## Plek2, Pleckstrin-2, Mus musculus [Q9WV52]

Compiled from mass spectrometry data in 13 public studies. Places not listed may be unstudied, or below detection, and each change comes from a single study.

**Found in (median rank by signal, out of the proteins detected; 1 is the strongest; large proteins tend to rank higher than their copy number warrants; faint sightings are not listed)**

pancreatic cancer organoids  #3000 of 5100 (1 study)
colon epithelial cells  #4600 of 7700 (1 study)
spinal cord macrophages  #5000 of 8400 (1 study)

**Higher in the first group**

wild-type C. rodentium-attached cells (6 dpi) vs uninfected [EpCAM+ colonic epithelial cells sorted from distal colon of C57BL/6 mice]: 1.4x (n=3)
Hpb infection (day 14) vs naive, in mast cell ST2 cKO mice [duodenum of adult MCPT5Cre x ST2f/f mast cell ST2 conditional knockout mice]: 1.8x (n=4)
wild-type Citrobacter rodentium infection vs uninfected [intestinal epithelial cells isolated from the colon of mice]: 1.5x (n=2)

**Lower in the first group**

24 h starvation vs untreated [cultured Kras-driven mouse cancer cells (PMXS vector control line)]: 1.6x (n=3)
CYLD-deficient vs wild-type, day 3 of reprogramming [mouse embryonic fibroblasts and early iPSC colonies during reprogramming with Yamanaka factors]: 2.8x (n=3)
CYLD-deficient vs wild-type, day 4 of reprogramming [mouse embryonic fibroblasts and early iPSC colonies during reprogramming with Yamanaka factors]: 2.7x (n=3)
Elp3 knockout vs control, both with 50 nM rapamycin [mouse EPP2 pancreatic cancer cells with doxycycline-induced Cas9]: 3.4x (n=5)
6-AN/Cys@ZIF-8 (24 h) vs untreated [mouse Hepa1-6 hepatoma cells]: 1.7x (n=4)
tirapazamine-resistant subline (kept in 5 µM tirapazamine) vs parental line [mouse MH22a hepatoma cells]: 1.5x (n=3)
4 weeks vs 1 week of age [spleen of C57BL/6J mice]: 2.3x (n=10)

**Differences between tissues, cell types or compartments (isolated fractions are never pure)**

cTECs vs mTECs [Mus musculus]: 1.3x lower (n=3)